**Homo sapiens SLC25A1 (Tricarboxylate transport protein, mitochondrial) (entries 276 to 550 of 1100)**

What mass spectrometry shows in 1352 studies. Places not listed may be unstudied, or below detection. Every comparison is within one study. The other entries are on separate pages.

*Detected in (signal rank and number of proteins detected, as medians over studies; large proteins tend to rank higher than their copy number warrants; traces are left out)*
OCI-AML3 cells	#920 of 4300 (3 studies, 470 to 1000)
ileum	#830 of 3500 (1 study)
RD cells	#1200 of 7700 (2 studies, 1100 to 1300)
HFF-1 cells	#960 of 4700 (4 studies, 660 to 1000)
lung adenocarcinoma cells	#1200 of 7100 (2 studies, 780 to 1600)
meningioma	#560 of 1600 (2 studies, 560 to 570)
SW480 cells	#1200 of 6900 (7 studies, 600 to 2900)
iPSC-derived podocytes	#820 of 3400 (1 study)
HaCaT cells	#890 of 3900 (7 studies, 410 to 2300)
NCI-H660 cells	#1400 of 9500 (1 study)
OV81.2 cells	#1200 of 7200 (1 study)
THP-1 macrophages (Homo sapiens with Vaccinia virus)	#1200 of 7200 (1 study)
QBI-293 cells	#1200 of 7000 (1 study)
HEK293A cells	#950 of 4400 (1 study)
brain endothelial cells	#1300 of 8500 (1 study)
oral squamous cell carcinoma	#970 of 4600 (1 study)
PLB-985 cells	#1100 of 5900 (1 study)
A2780 cells	#1200 of 7300 (3 studies, 1200 to 2100)
KURAMOCHI cells	#1000 of 5100 (1 study)
neural stem cell spheroids	#740 of 2600 (1 study)
BE(2)-C cells	#1200 of 7400 (1 study)
monocyte-derived macrophages	#1000 of 5000 (8 studies, middle half 690 to 1500)
BT-20 cells	#1100 of 6000 (2 studies, 480 to 1800)
iPSC-derived cortical neurons	#1100 of 5500 (2 studies, 780 to 1400)
adipose tissue mast cells	#790 of 3000 (1 study)
PC-3 cells	#1100 of 5800 (10 studies, middle half 800 to 1600)
MIA PaCa-2 cells	#1000 of 5200 (12 studies, middle half 980 to 1100)
THP-1 cells (Homo sapiens with Mycobacterium marinum)	#810 of 3100 (1 study)
HCC1937 cells	#930 of 4100 (1 study)
NCI-H838 cells	#820 of 3100 (1 study)
ABC-1 cells	#840 of 3300 (1 study)
adrenal medulla	#720 of 2400 (1 study)
HFFF2 cells	#1200 of 6700 (1 study)
Panc-1 cells	#1100 of 5900 (7 studies, 550 to 2400)
MKN45 cells	#730 of 2400 (1 study)
mature monocyte-derived dendritic cells (Homo sapiens with human herpesvirus 2)	#920 of 3800 (1 study)
A549 cells (Homo sapiens with Influenza A virus)	#1200 of 7100 (4 studies, 1200 to 1500)
SK-MEL-147 cells	#1300 of 8000 (1 study)
iPSC-derived cardiomyocyte differentiation culture	#980 of 4400 (1 study)
T47D cells	#910 of 3800 (7 studies, 210 to 1300)
A549 cells (Homo sapiens with Severe acute respiratory syndrome coronavirus 2)	#950 of 4100 (4 studies, 850 to 2200)
Huh1 cells	#1100 of 5900 (2 studies, 940 to 1400)
293T cells	#1100 of 5400 (2 studies)
iPSC-derived microglia	#1000 of 4800 (4 studies, 440 to 2200)
HMC3 cells	#1300 of 8100 (2 studies, 1300 to 1400)
synovial fibroblasts	#1200 of 6000 (1 study)
bladder cancer cell lines	#1000 of 4900 (1 study)
OE33 cells	#1000 of 4600 (2 studies, 600 to 1400)
cervical squamous cell carcinoma cells	#1200 of 6300 (1 study)
SNU-387 cells	#1200 of 6300 (2 studies)
breast cell lines	#730 of 2300 (1 study)
colon mucosa	#920 of 3700 (4 studies, 780 to 1000)
retinal pigment epithelium	#1300 of 7100 (1 study)
U-87 MG cells	#1100 of 5200 (4 studies, 120 to 1300)
bone marrow	#940 of 3800 (2 studies, 470 to 1400)
pancreatic stellate cells	#990 of 4200 (1 study)
bone marrow mesenchymal stromal cells	#1100 of 4800 (2 studies, 680 to 1400)
skin fibroblasts	#970 of 4100 (9 studies, middle half 770 to 1200)
WaGa cells (Homo sapiens with Merkel cell polyomavirus)	#990 of 4200 (1 study)
mature monocyte-derived dendritic cells	#940 of 3800 (1 study)
EOL-1 cells	#1200 of 5900 (1 study)
intracellular in epithelial cells (Pseudomonas aeruginosa with Homo sapiens)	#1000 of 4200 (1 study)
A549 cells	#1200 of 6200 (29 studies, middle half 1000 to 1600)
SK-N-SH cells	#890 of 3300 (1 study)
glomeruli	#980 of 4000 (2 studies, 960 to 990)
skeletal muscle myotubes	#900 of 3400 (2 studies, 860 to 950)
iPSC-derived cardiomyocytes	#1100 of 4600 (8 studies, middle half 960 to 1200)
monocytes (Homo sapiens with Zika virus)	#830 of 2800 (1 study)
patient-derived glioblastoma cells	#990 of 4100 (1 study)
breast	#1000 of 4200 (4 studies, 670 to 1200)
proximal colon	#620 of 1600 (1 study)
HCT-15 cells	#1100 of 5400 (1 study)
cardiac fibroblasts	#880 of 3200 (2 studies, 630 to 1100)
osteoblasts	#1300 of 7100 (1 study)
astrocytes (Homo sapiens with Human immunodeficiency virus 1 with Severe acute respiratory syndrome coronavirus 2)	#1200 of 5600 (1 study)
metastatic pancreatic ductal adenocarcinoma tumor	#1300 of 7000 (1 study)
SNU-C5 cells (Homo sapiens with Escherichia coli)	#1500 of 9100 (1 study)
A549 cells (Homo sapiens with Human adenovirus C serotype 5)	#1200 of 5600 (1 study)
mesenchymal stem cells	#1100 of 5100 (4 studies, 330 to 4500)
COR-L24 cells	#1500 of 8500 (1 study)
sperm	#920 of 3300 (8 studies, middle half 800 to 990)
distal colon	#630 of 1600 (1 study)
UMRC-2 cells	#780 of 2400 (1 study)
trophoblast stem cells	#1200 of 5200 (2 studies, 550 to 1800)
gingival fibroblasts (Homo sapiens with Human alphaherpesvirus 1)	#1200 of 5200 (1 study)
stem cell-derived cardiomyocyte aggregates	#1000 of 4000 (1 study)
lung microvascular endothelial cells	#1100 of 4600 (1 study)
stem cell-derived islets	#1100 of 4700 (1 study)
HUVEC	#1300 of 6300 (6 studies, 850 to 2200)
colorectal tumor	#1000 of 4000 (5 studies, 840 to 1300)
monocyte-derived mature dendritic cells	#1000 of 3900 (1 study)
MRC-5 cells	#1200 of 5900 (1 study)
SET-2 cells	#1200 of 5900 (1 study)
H4 neuroglioma cells	#960 of 3500 (1 study)
PeTa cells	#980 of 3700 (1 study)
astrocytes (Homo sapiens with Severe acute respiratory syndrome coronavirus 2)	#1200 of 5600 (1 study)
air-liquid interface bronchial epithelial cultures (Homo sapiens with Rhinovirus C)	#720 of 1900 (1 study)
coronary artery smooth muscle cells	#990 of 3600 (2 studies, 740 to 1200)
platelets	#950 of 3300 (4 studies, 750 to 1100)
cardiac microtissue	#950 of 3300 (1 study)
KYSE-270 cells	#1500 of 8300 (1 study)
ChiPS4 cells	#1000 of 3900 (1 study)
MUTZ-3 cells	#1100 of 4200 (1 study)
NB1 cells	#1500 of 8300 (2 studies, 1400 to 1700)
skull bone marrow	#1100 of 4300 (1 study)
Huh7 cells (Homo sapiens with Severe acute respiratory syndrome coronavirus 2)	#1300 of 5900 (2 studies, 430 to 2100)
AGS cells	#1200 of 5300 (3 studies, 1100 to 1400)
bone marrow stromal cells	#890 of 2800 (2 studies, 780 to 1000)
iPSC-derived neuronal cells	#1500 of 7600 (1 study)
alveolar type 2 epithelial cells	#860 of 2600 (1 study)
SU.86.86 cells	#1500 of 7900 (1 study)
bone marrow mesenchymal stem cells	#1100 of 4000 (3 studies, 450 to 1500)
SK-MEL-28 cells	#1400 of 7000 (2 studies, 1200 to 1700)
pancreatic neuroendocrine neoplasm	#1400 of 7000 (1 study)
MEG-01 cells	#1500 of 7300 (2 studies, 1000 to 1900)
HL-60 cells	#1300 of 5400 (5 studies, 910 to 3100)
induced regulatory T cells	#1000 of 3500 (1 study)
T cells	#1100 of 4000 (7 studies, 790 to 1500)
SH-SY5Y cells	#1500 of 7300 (14 studies, middle half 940 to 1600)
NBL-S cells	#1100 of 3900 (1 study)
MOLT-4 cells	#1300 of 5600 (2 studies, 940 to 1600)
iPSC-derived neural cells	#1600 of 8300 (1 study)
KG-1 cells	#1300 of 6000 (1 study)
A549-ACE2 cells (Homo sapiens with Severe acute respiratory syndrome-related coronavirus)	#1300 of 5700 (1 study)
MAST109 cells	#1600 of 8700 (1 study)
DU145 cells	#1400 of 6200 (2 studies, 1300 to 1400)
WI-38 cells	#870 of 2500 (1 study)
LS1034 cells	#1500 of 7900 (1 study)
heart left ventricle	#1400 of 6800 (2 studies, 1400 to 1500)
EBC-1 cells	#1500 of 7100 (1 study)
HSC-6 cells	#990 of 3200 (1 study)
HK-2 cells	#1200 of 4600 (2 studies, 1000 to 1300)
SUM159PT cells	#1300 of 5600 (4 studies, 1200 to 2000)
DKFZ-BT66 cells	#1300 of 5700 (1 study)
embryo	#600 of 1200 (1 study)
MRC-5 cells (Homo sapiens with Simian adenovirus Y25 with Severe acute respiratory syndrome coronavirus 2)	#1300 of 5900 (1 study)
iPSC-derived macrophages	#1200 of 4500 (4 studies, 580 to 2000)
C-28/I2 cells	#1100 of 3800 (1 study)
duodenum	#670 of 1500 (1 study)
naive T cells	#1300 of 5400 (1 study)
1321N1 cells	#1800 of 11000 (1 study)
OMM2.5 cells	#1000 of 3400 (1 study)
ReN-derived astrocytes	#850 of 2300 (1 study)
teratoma	#1000 of 3400 (1 study)
1BR3-hTERT cells	#1500 of 7400 (1 study)
pluripotent stem cells	#1300 of 5600 (1 study)
HAP1 cells	#1500 of 7000 (12 studies, middle half 1200 to 2000)
AsPC-1 cells	#1100 of 4000 (3 studies, 900 to 2500)
kidney organoids	#1100 of 3800 (2 studies, 680 to 1500)
Hs 766T cells	#920 of 2700 (1 study)
Tig120 fibroblasts	#1000 of 3500 (1 study)
pancreatic tumor	#1300 of 5100 (4 studies, 1100 to 1400)
melanoma	#1400 of 6100 (2 studies, 1200 to 1500)
SIG-M5 cells	#1400 of 5800 (1 study)
cancer-associated fibroblasts	#1500 of 6700 (2 studies, 880 to 2000)
breast tumor	#1100 of 3700 (6 studies, 480 to 1400)
LM3 cells	#1300 of 5300 (1 study)
iPS cells	#1000 of 3400 (5 studies, 740 to 1400)
lung	#1100 of 4000 (8 studies, middle half 830 to 1500)
lung tumor	#1200 of 4700 (5 studies, 960 to 1800)
LNCaP-abl cells	#780 of 1900 (1 study)
myotubes	#1100 of 3700 (2 studies, 1000 to 1200)
skin	#1100 of 3400 (9 studies, middle half 970 to 1200)
Mast97 cells	#1700 of 8700 (1 study)
urothelial cells (Homo sapiens with BK polyomavirus)	#1600 of 7500 (1 study)
Ewing sarcoma cells	#1600 of 7300 (1 study)
ARPE-19 cells	#1500 of 6600 (2 studies, 1000 to 1900)
renal proximal tubular epithelial cells (Homo sapiens with BK polyomavirus)	#1600 of 7500 (1 study)
placenta barrier model	#1500 of 7000 (1 study)
SKM-1 cells	#1400 of 6000 (1 study)
pancreatic tumor epithelium	#1000 of 3200 (1 study)
HFF-1 cells (Homo sapiens with Monkeypox virus)	#1000 of 3000 (1 study)
SNU-C5 cells	#1600 of 8000 (1 study)
HFFF-TERT fibroblasts (Homo sapiens with Human betaherpesvirus 5)	#1500 of 7000 (2 studies, 1400 to 1700)
meibomian gland carcinoma cells	#1100 of 3800 (1 study)
midbrain organoids	#1200 of 4400 (2 studies, 980 to 1500)
SK-N-SH cells (Homo sapiens with West Nile virus)	#1000 of 3200 (1 study)
451Lu cells	#1200 of 4000 (1 study)
amnion	#850 of 2100 (1 study)
UPMD2 cells	#1000 of 3200 (1 study)
H1688 cells	#860 of 2200 (1 study)
substantia nigra	#1100 of 3400 (2 studies)
urothelial cells	#1600 of 7500 (1 study)
pancreatic stroma	#1400 of 5300 (1 study)
glioblastoma cells	#1300 of 5000 (6 studies, 1100 to 1900)
U1 cells (Homo sapiens with Human immunodeficiency virus 1)	#1500 of 6400 (1 study)
T-ALL cells	#1300 of 4800 (2 studies, 990 to 1600)
lentoid bodies	#1700 of 8700 (1 study)
QH cells	#1100 of 3500 (1 study)
dermal microvascular endothelial cells	#1500 of 6700 (2 studies, 1200 to 1800)
NB4 cells	#1300 of 4900 (2 studies)
Mono-Mac-6 cells	#1400 of 6000 (1 study)
HFFF2 cells (Homo sapiens with Human betaherpesvirus 5)	#1500 of 6800 (1 study)
prostate	#940 of 2500 (3 studies, 570 to 1500)
embryonic stem cells	#1600 of 7100 (6 studies, 900 to 4000)
dermal lymphatic endothelial cells	#1300 of 4600 (1 study)
cancer cell lines	#1600 of 6900 (2 studies, 1100 to 2000)
renal proximal tubular epithelial cells	#1600 of 7500 (1 study)
JJN-3 cells	#1700 of 8400 (1 study)
HFFF-TERT fibroblasts (Homo sapiens with Vaccinia virus)	#1600 of 6900 (2 studies, 1500 to 1600)
astrocytes	#1200 of 4000 (3 studies, 1000 to 1700)
thyroid	#840 of 1900 (3 studies, 550 to 1200)
Jurkat cells	#1500 of 6500 (14 studies, middle half 1000 to 2100)
HPNE cells	#1300 of 4900 (1 study)
blood platelets	#960 of 2600 (4 studies, 750 to 1200)
ileal surface epithelium	#620 of 1100 (1 study)
PL-21 cells	#1400 of 5700 (1 study)
LS174T cells	#1300 of 4700 (2 studies, 780 to 1800)
aortic endothelial cells	#1500 of 6100 (2 studies)
meninges	#1000 of 2800 (2 studies, 880 to 1100)
brainstem	#1200 of 4000 (1 study)
RKO cells	#1400 of 5600 (8 studies, middle half 1100 to 1900)
RH36 cells	#1200 of 4300 (1 study)
HPAF-II cells	#1200 of 3800 (2 studies)
intermediate monocytes	#1200 of 4100 (1 study)
PSN1 cells	#1800 of 8900 (1 study)
giant cell tumor of bone cells	#1600 of 7000 (1 study)
HFFF-TERT fibroblasts	#1600 of 6900 (2 studies)
HCT116 cells	#1400 of 5600 (30 studies, middle half 1200 to 1900)
HEK293T cells	#1400 of 5400 (41 studies, middle half 910 to 1900)
cardiac organoids	#1400 of 5200 (2 studies, 1200 to 1600)
Ewing sarcoma xenograft tumors (Homo sapiens with Mus musculus)	#1500 of 5600 (1 study)
HEL92.1.7 cells	#1500 of 5800 (1 study)
SK-N-SH cells (Homo sapiens with Japanese encephalitis virus)	#1100 of 3200 (1 study)
Hs 578T cells	#1500 of 5800 (1 study)
A549-hACE2 cells	#1600 of 6700 (1 study)
HEL cells	#1500 of 5500 (1 study)
urinary bladder	#1100 of 3100 (2 studies, 710 to 1500)
92-1 cells	#1100 of 2900 (1 study)
SEM cells	#1800 of 8100 (1 study)
RCC4 cells	#1600 of 6300 (1 study)
CD4+CCR6+ T cells	#1400 of 5000 (1 study)
mitral valve	#1100 of 3000 (1 study)
MM.1S cells	#1500 of 5600 (6 studies, 750 to 2800)
bone marrow stromal stem cells	#1200 of 3700 (1 study)
A549-hACE2 cells (Homo sapiens with Severe acute respiratory syndrome coronavirus 2)	#1600 of 6700 (1 study)
peripheral blood leukocytes	#1300 of 4100 (1 study)
A549 cells (Homo sapiens with Influenza B virus)	#1500 of 5300 (1 study)
MNT-1 cells	#1500 of 5800 (2 studies, 980 to 2100)
HPDE cells	#1000 of 2500 (1 study)
RT-112 cells	#1000 of 2600 (1 study)
N/TERT keratinocytes	#1400 of 4700 (1 study)
high-grade glioma	#1400 of 4600 (1 study)
SK-N-BE(2) cells	#1600 of 6600 (2 studies, 1300 to 2000)
GSC456 glioblastoma stem cells	#1700 of 7000 (1 study)
SW620 cells	#1700 of 6800 (3 studies, 1100 to 2100)
naive B cells	#1200 of 3300 (2 studies, 1000 to 1300)
peripheral blood mononuclear cells	#1600 of 5900 (5 studies, 1200 to 2900)
memory T cells	#1500 of 5500 (1 study)
CA1 region of hippocampus	#1500 of 5300 (1 study)
SUIT-2 cells	#1000 of 2500 (1 study)
temporal cortex	#1400 of 4800 (2 studies)
umbilical vein endothelial cells	#1500 of 5400 (5 studies, 630 to 2900)
endometrial stromal cells	#730 of 1300 (1 study)
endothelial cells	#1400 of 4300 (1 study)
SiHa cells (Homo sapiens with Human papillomavirus type 16)	#1300 of 3900 (1 study)
NCH82 cells	#1100 of 2600 (1 study)
AML cells	#1600 of 5800 (4 studies, 1000 to 1900)
MDA-MB-231 cells	#1400 of 4700 (29 studies, middle half 900 to 2000)
HFF cells infected with parasites (Toxoplasma gondii with Homo sapiens)	#1300 of 4000 (1 study)
muscle-tendon tissue	#1100 of 3000 (1 study)
OCI-AML5 cells	#1600 of 5900 (1 study)
carotid atherosclerotic plaque	#1400 of 4400 (1 study)
iPSC-derived retinal pigment epithelium	#1800 of 7600 (1 study)
Capan-2 cells	#1300 of 3700 (2 studies)
trophectoderm stem cells	#1200 of 3000 (1 study)
osteosarcoma cells	#1800 of 7100 (1 study)
WM239A cells	#1800 of 7200 (1 study)
brain microvascular endothelial cells	#1500 of 4900 (5 studies, 1500 to 2100)
EA.hy926 cells	#1900 of 7900 (2 studies, 1800 to 2000)
NALM-6 cells	#1900 of 8100 (1 study)
glomerulus	#920 of 1900 (3 studies, 740 to 1200)
HBLAK cells	#1000 of 2400 (1 study)
MelJuSo cells	#1500 of 5000 (2 studies, 1100 to 2000)
OCI-AML2 cells	#1600 of 5200 (2 studies, 1400 to 1700)